FP1 Falcipain-1, Plasmodium falciparum

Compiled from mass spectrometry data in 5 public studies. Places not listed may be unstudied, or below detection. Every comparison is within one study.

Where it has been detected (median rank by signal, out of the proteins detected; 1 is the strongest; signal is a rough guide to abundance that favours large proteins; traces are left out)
- gametocytes; rank 520 of 4300 (1 study)
- asexual blood stage (Plasmodium falciparum with Homo sapiens); rank 1200 of 5900 (1 study)
- stage V gametocytes; rank 900 of 2300 (1 study)
- ookinetes; rank 880 of 1400 (1 study)
- cultured cells; rank 1500 of 3800 (2 studies, 840 to 2100)